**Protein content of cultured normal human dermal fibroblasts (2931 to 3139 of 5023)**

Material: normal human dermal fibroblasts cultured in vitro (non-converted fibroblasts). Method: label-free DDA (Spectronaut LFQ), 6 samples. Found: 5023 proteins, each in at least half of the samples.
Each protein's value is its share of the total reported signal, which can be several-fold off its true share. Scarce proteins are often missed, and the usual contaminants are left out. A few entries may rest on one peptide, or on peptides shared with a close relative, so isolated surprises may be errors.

gene	accession	protein_name	amount (ppm)	found_in
TRIP12	Q14669	E3 ubiquitin-protein ligase TRIP12	33	5/6
SMU1	Q2TAY7	WD40 repeat-containing protein SMU1	33	6/6
EIF2B5	Q13144	Translation initiation factor eIF2B subunit epsilon	32	6/6
KIF2A	O00139	Kinesin-like protein KIF2A	32	6/6
ARHGEF1	Q92888	Rho guanine nucleotide exchange factor 1	32	6/6
ETFDH	Q16134	Electron transfer flavoprotein-ubiquinone oxidoreductase, mitochondrial	32	6/6
MYO5A	Q9Y4I1	Unconventional myosin-Va	32	6/6
TRIM56	Q9BRZ2	E3 ubiquitin-protein ligase TRIM56	32	6/6
IKBKG	Q9Y6K9	NF-kappa-B essential modulator	32	6/6
SMC3	Q9UQE7	Structural maintenance of chromosomes protein 3	32	6/6
TRPM4	Q8TD43	Transient receptor potential cation channel subfamily M member 4	32	6/6
ACSL4	O60488	Long-chain-fatty-acid--CoA ligase 4	32	6/6
RB1CC1	Q8TDY2	RB1-inducible coiled-coil protein 1	32	6/6
STX16	O14662	Syntaxin-16	32	6/6
STON1	Q9Y6Q2	Stonin-1	32	6/6
SIL1	Q9H173	Nucleotide exchange factor SIL1	32	6/6
PRPS2	P11908	Ribose-phosphate pyrophosphokinase 2	32	6/6
SPNS1	Q9H2V7	Protein spinster homolog 1	32	6/6
LAMA2	P24043	Laminin subunit alpha-2	32	5/6
PTPRK	Q15262	Receptor-type tyrosine-protein phosphatase kappa	32	6/6
PUDP	Q08623	Pseudouridine-5'-phosphatase	32	6/6
AGPAT3	Q9NRZ7	1-acyl-sn-glycerol-3-phosphate acyltransferase gamma	32	5/6
SF3B6	Q9Y3B4	Splicing factor 3B subunit 6	32	6/6
IGFBP6	P24592	Insulin-like growth factor-binding protein 6	32	6/6
PRUNE2	Q8WUY3	Protein prune homolog 2	32	6/6
TRIM16	O95361	Tripartite motif-containing protein 16	32	6/6
C18orf32	Q8TCD1	UPF0729 protein C18orf32	32	6/6
SLC35F6	Q8N357	Solute carrier family 35 member F6	32	6/6
EXOC4	Q96A65	Exocyst complex component 4	32	6/6
CDC37L1	Q7L3B6	Hsp90 co-chaperone Cdc37-like 1	32	6/6
TP53BP1	Q12888	TP53-binding protein 1	32	6/6
SC5D	O75845	Lathosterol oxidase	32	5/6
GIGYF1	O75420	GRB10-interacting GYF protein 1	32	6/6
ZNF622	Q969S3	Cytoplasmic 60S subunit biogenesis factor ZNF622	32	6/6
MRPL49	Q13405	Large ribosomal subunit protein mL49	32	6/6
PIK3C2A	O00443	Phosphatidylinositol 4-phosphate 3-kinase C2 domain-containing subunit alpha	32	6/6
PTCD3	Q96EY7	Small ribosomal subunit protein mS39	32	6/6
RNF214	Q8ND24	RING finger protein 214	31	6/6
EMC8	O43402	ER membrane protein complex subunit 8	31	6/6
PPM1A	P35813	Protein phosphatase 1A	31	6/6
PLAU	P00749	Urokinase-type plasminogen activator	31	6/6
TJP1	Q07157	Tight junction protein 1	31	6/6
MTCL1	Q9Y4B5	Microtubule cross-linking factor 1	31	6/6
ARMC10	Q8N2F6	Armadillo repeat-containing protein 10	31	6/6
COPG2	Q9UBF2	Coatomer subunit gamma-2	31	6/6
RABL3	Q5HYI8	Rab-like protein 3	31	6/6
GCLC	P48506	Glutamate--cysteine ligase catalytic subunit	31	6/6
SCAF1	Q9H7N4	Splicing factor, arginine/serine-rich 19	31	6/6
GAR1	Q9NY12	H/ACA ribonucleoprotein complex subunit 1	31	6/6
CYRIB	Q9NUQ9	CYFIP-related Rac1 interactor B	31	6/6
OSBP2	Q969R2	Oxysterol-binding protein 2	31	4/6
NDUFB3	O43676	NADH dehydrogenase [ubiquinone] 1 beta subcomplex subunit 3	31	6/6
MDFIC	Q9P1T7	MyoD family inhibitor domain-containing protein	31	6/6
TMED3	Q9Y3Q3	Transmembrane emp24 domain-containing protein 3	31	6/6
TTC9C	Q8N5M4	Tetratricopeptide repeat protein 9C	31	6/6
MMS19	Q96T76	MMS19 nucleotide excision repair protein homolog	31	6/6
BCKDK	O14874	Branched-chain alpha-ketoacid dehydrogenase kinase	31	6/6
ABCC4	O15439	ATP-binding cassette sub-family C member 4	31	6/6
ASAP1	Q9ULH1	Arf-GAP with SH3 domain, ANK repeat and PH domain-containing protein 1	31	6/6
PIGS	Q96S52	GPI-anchor transamidase component PIGS	31	6/6
EARS2	Q5JPH6	Nondiscriminating glutamyl-tRNA synthetase EARS2, mitochondrial	31	6/6
ELP1	O95163	Elongator complex protein 1	31	6/6
PGP	A6NDG6	Glycerol-3-phosphate phosphatase	31	6/6
SEPTIN8	Q92599	Septin-8	31	6/6
MAPKAPK3	Q16644	MAP kinase-activated protein kinase 3	31	6/6
CDK4	P11802	Cyclin-dependent kinase 4	31	6/6
IRAK4	Q9NWZ3	Interleukin-1 receptor-associated kinase 4	31	6/6
EFEMP2	O95967	EGF-containing fibulin-like extracellular matrix protein 2	31	6/6
TRAPPC8	Q9Y2L5	Trafficking protein particle complex subunit 8	31	6/6
TIMM9	Q9Y5J7	Mitochondrial import inner membrane translocase subunit Tim9	31	6/6
ASPSCR1	Q9BZE9	Tether containing UBX domain for GLUT4	30	6/6
TPBG	Q13641	Trophoblast glycoprotein	30	6/6
ISCU	Q9H1K1	Iron-sulfur cluster assembly enzyme ISCU	30	6/6
OS9	Q13438	Protein OS-9	30	6/6
KIRREL1	Q96J84	Kin of IRRE-like protein 1	30	6/6
AASDHPPT	Q9NRN7	L-aminoadipate-semialdehyde dehydrogenase-phosphopantetheinyl transferase	30	6/6
WASHC5	Q12768	WASH complex subunit 5	30	6/6
PRRC2C	Q9Y520	Protein PRRC2C	30	6/6
IRS2	Q9Y4H2	Insulin receptor substrate 2	30	6/6
FOCAD	Q5VW36	Focadhesin	30	6/6
ORMDL1	Q9P0S3	ORM1-like protein 1	30	6/6
ADI1	Q9BV57	Acireductone dioxygenase	30	6/6
PCBD1	P61457	Pterin-4-alpha-carbinolamine dehydratase	30	6/6
NBAS	A2RRP1	NBAS subunit of NRZ tethering complex	30	6/6
ADAMTS1	Q9UHI8	A disintegrin and metalloproteinase with thrombospondin motifs 1	30	6/6
PEX19	P40855	Peroxisomal biogenesis factor 19	30	6/6
IGBP1	P78318	Immunoglobulin-binding protein 1	30	6/6
CLCC1	Q96S66	Chloride channel CLIC-like protein 1	30	6/6
BABAM2	Q9NXR7	BRISC and BRCA1-A complex member 2	30	6/6
RNF13	O43567	E3 ubiquitin-protein ligase RNF13	30	6/6
ACIN1	E7EQT4	Apoptotic chromatin condensation inducer 1	30	6/6
ADGRE5	P48960	Adhesion G protein-coupled receptor E5	30	6/6
KATNB1	Q9BVA0	Katanin p80 WD40 repeat-containing subunit B1	30	5/6
CES1	P23141	Liver carboxylesterase 1	30	6/6
USP8	P40818	Ubiquitin carboxyl-terminal hydrolase 8	30	6/6
SCFD2	Q8WU76	Sec1 family domain-containing protein 2	30	6/6
DAB2IP	Q5VWQ8	Disabled homolog 2-interacting protein	30	6/6
DCTN6	O00399	Dynactin subunit 6	30	6/6
HIKESHI	Q53FT3	Protein Hikeshi	30	6/6
ZNF207	O43670	BUB3-interacting and GLEBS motif-containing protein ZNF207	30	6/6
HOMER3	Q9NSC5	Homer protein homolog 3	30	6/6
MYO18A	Q92614	Unconventional myosin-XVIIIa	30	6/6
MRPS15	P82914	Small ribosomal subunit protein uS15m	30	6/6
CPD	O75976	Carboxypeptidase D	30	6/6
ADAMTS5	Q9UNA0	A disintegrin and metalloproteinase with thrombospondin motifs 5	30	6/6
GPAT4	Q86UL3	Glycerol-3-phosphate acyltransferase 4	29	6/6
ANKRD28	O15084	Serine/threonine-protein phosphatase 6 regulatory ankyrin repeat subunit A	29	6/6
UBASH3B	Q8TF42	Ubiquitin-associated and SH3 domain-containing protein B	29	6/6
MRPL28	Q13084	Large ribosomal subunit protein bL28m	29	6/6
PTPN12	Q05209	Tyrosine-protein phosphatase non-receptor type 12	29	6/6
ARHGEF12	Q9NZN5	Rho guanine nucleotide exchange factor 12	29	6/6
RBM17	Q96I25	Splicing factor 45	29	6/6
CTPS2	Q9NRF8	CTP synthase 2	29	6/6
GTF2F2	P13984	General transcription factor IIF subunit 2	29	6/6
COQ9	O75208	Ubiquinone biosynthesis protein COQ9, mitochondrial	29	6/6
GIT1	Q9Y2X7	ARF GTPase-activating protein GIT1	29	6/6
AKAP8	O43823	A-kinase anchor protein 8	29	6/6
DCBLD2	Q96PD2	Discoidin, CUB and LCCL domain-containing protein 2	29	6/6
EML1	O00423	Echinoderm microtubule-associated protein-like 1	29	6/6
MMUT	P22033	Methylmalonyl-CoA mutase, mitochondrial	29	6/6
GNL3	Q9BVP2	Guanine nucleotide-binding protein-like 3	29	6/6
STX10	O60499	Syntaxin-10	29	5/6
ATP9A	O75110	Probable phospholipid-transporting ATPase IIA	29	6/6
MAP4K5	Q9Y4K4	Mitogen-activated protein kinase kinase kinase kinase 5	29	6/6
NOP2	P46087	28S rRNA (cytosine(4447)-C(5))-methyltransferase	29	6/6
DDX42	Q86XP3	ATP-dependent RNA helicase DDX42	29	6/6
FAF1	Q9UNN5	FAS-associated factor 1	29	6/6
PEX11B	O96011	Peroxisomal membrane protein 11B	29	6/6
CHAMP1	Q96JM3	Chromosome alignment-maintaining phosphoprotein 1	29	6/6
CRYZL1	O95825	Quinone oxidoreductase-like protein 1	29	6/6
CAB39L	Q9H9S4	Calcium-binding protein 39-like	29	6/6
STEAP1	Q9UHE8	STEAP1 protein	29	6/6
MAN1B1	Q9UKM7	Endoplasmic reticulum mannosyl-oligosaccharide 1,2-alpha-mannosidase	29	6/6
CTBS	Q01459	Di-N-acetylchitobiase	29	6/6
IFI35	P80217	Interferon-induced 35 kDa protein	29	6/6
PCDHGB2	Q9Y5G2	Protocadherin gamma-B2	29	6/6
RNF170	Q96K19	E3 ubiquitin-protein ligase RNF170	29	6/6
NEU1	Q99519	Sialidase-1	29	6/6
PI4KA	P42356	Phosphatidylinositol 4-kinase alpha	29	6/6
NECTIN2	Q92692	Nectin-2	29	6/6
COX6B1	P14854	Cytochrome c oxidase subunit 6B1	29	6/6
CDR2L	Q86X02	Cerebellar degeneration-related protein 2-like	29	6/6
H2AC21	Q8IUE6	Histone H2A type 2-B	29	6/6
DERA	Q9Y315	Deoxyribose-phosphate aldolase	29	6/6
SIRPA	P78324	Tyrosine-protein phosphatase non-receptor type substrate 1	29	6/6
VPS11	A0A087WXL6	Vacuolar protein sorting-associated protein 11 homolog	29	6/6
CHD4	A0A0C4DGG9	DNA helicase	29	6/6
SARS2	Q9NP81	Serine--tRNA ligase, mitochondrial	28	6/6
STEAP2	Q8NFT2	Metalloreductase STEAP2	28	6/6
UBE2H	P62256	Ubiquitin-conjugating enzyme E2 H	28	6/6
BCL2L1	Q07817	Bcl-2-like protein 1	28	6/6
NT5DC1	Q5TFE4	5'-nucleotidase domain-containing protein 1	28	6/6
DVL2	O14641	Segment polarity protein dishevelled homolog DVL-2	28	6/6
GAK	O14976	Cyclin-G-associated kinase	28	6/6
EIF2AK4	Q9P2K8	eIF-2-alpha kinase GCN2	28	6/6
CHMP6	Q96FZ7	Charged multivesicular body protein 6	28	6/6
CHID1	Q9BWS9	Chitinase domain-containing protein 1	28	6/6
RNMT	O43148	mRNA cap guanine-N(7) methyltransferase	28	6/6
ALDH1A3	P47895	Retinaldehyde dehydrogenase 3	28	6/6
NUDT4	Q9NZJ9	Diphosphoinositol polyphosphate phosphohydrolase 2	28	6/6
SMC1A	Q14683	Structural maintenance of chromosomes protein 1A	28	6/6
DUT	P33316	Deoxyuridine 5'-triphosphate nucleotidohydrolase, mitochondrial	28	6/6
REEP3	Q6NUK4	Receptor expression-enhancing protein 3	28	6/6
SEL1L	Q9UBV2	Protein sel-1 homolog 1	28	6/6
CUX1	P39880	Homeobox protein cut-like 1	28	6/6
MRPL44	Q9H9J2	Large ribosomal subunit protein mL44	28	6/6
NTPCR	Q9BSD7	Cancer-related nucleoside-triphosphatase	28	6/6
RASA2	Q15283	Ras GTPase-activating protein 2	28	6/6
PCDHGB5	Q9Y5G0	Protocadherin gamma-B5	28	6/6
FDX1	P10109	Adrenodoxin, mitochondrial	28	6/6
ATG12	O94817	Ubiquitin-like protein ATG12	28	5/6
CCZ1B/CCZ1	P86790	Vacuolar fusion protein CCZ1 homolog B	28	6/6
CLPX	O76031	ATP-dependent clpX-like chaperone, mitochondrial	28	6/6
MICOS10	Q5TGZ0	MICOS complex subunit MIC10	28	6/6
TUSC3	Q13454	Dolichyl-diphosphooligosaccharide--protein glycosyltransferase subunit TUSC3	28	6/6
ITFG1	Q8TB96	T-cell immunomodulatory protein	28	6/6
ASPA	P45381	Aspartoacylase	28	6/6
TTC28	Q96AY4	Tetratricopeptide repeat protein 28	28	6/6
C1GALT1	Q9NS00	Glycoprotein-N-acetylgalactosamine 3-beta-galactosyltransferase 1	27	6/6
GPSM1	Q86YR5	G-protein-signaling modulator 1	27	6/6
NCOA4	Q13772	Nuclear receptor coactivator 4	27	6/6
SYNE1	Q8NF91	Nesprin-1	27	6/6
DCK	P27707	Deoxycytidine kinase	27	6/6
DNAJA3	Q96EY1	DnaJ homolog subfamily A member 3, mitochondrial	27	6/6
ACOX3	O15254	Peroxisomal acyl-coenzyme A oxidase 3	27	6/6
PSIP1	O75475	PC4 and SFRS1-interacting protein	27	6/6
ERMP1	Q7Z2K6	Endoplasmic reticulum metallopeptidase 1	27	6/6
NUP88	Q99567	Nuclear pore complex protein Nup88	27	6/6
STK25	O00506	Serine/threonine-protein kinase 25	27	6/6
TMEM11	P17152	Transmembrane protein 11, mitochondrial	27	6/6
PCID2	Q5JVF3	PCI domain-containing protein 2	27	6/6
NAGLU	P54802	Alpha-N-acetylglucosaminidase	27	6/6
NCBP1	Q09161	Nuclear cap-binding protein subunit 1	27	6/6
MANBA	O00462	Beta-mannosidase	27	6/6
OTULIN	Q96BN8	Ubiquitin thioesterase otulin	27	6/6
SAMHD1	Q9Y3Z3	Deoxynucleoside triphosphate triphosphohydrolase SAMHD1	27	6/6
ABHD11	Q8NFV4	sn-1-specific diacylglycerol lipase ABHD11	27	6/6
MAP7D1	Q3KQU3	MAP7 domain-containing protein 1	27	6/6
PHF6	Q8IWS0	PHD finger protein 6	27	6/6
PPP2R5A	Q15172	Serine/threonine-protein phosphatase 2A 56 kDa regulatory subunit alpha isoform	27	6/6
AASS	Q9UDR5	Alpha-aminoadipic semialdehyde synthase, mitochondrial	27	5/6
SDHC	Q99643	Succinate dehydrogenase cytochrome b560 subunit, mitochondrial	27	6/6
TPRG1L	Q5T0D9	Tumor protein p63-regulated gene 1-like protein	27	5/6
COASY	Q13057	Bifunctional coenzyme A synthase	27	6/6
CXorf38	Q8TB03	Uncharacterized protein CXorf38	27	5/6
VMA22	Q96NT0	Vacuolar ATPase assembly protein VMA22	27	6/6
STARD5	Q9NSY2	StAR-related lipid transfer protein 5	27	6/6
WDR13	Q9H1Z4	WD repeat-containing protein 13	27	6/6
SMARCD2	Q92925	SWI/SNF-related matrix-associated actin-dependent regulator of chromatin subfamily D member 2	27	6/6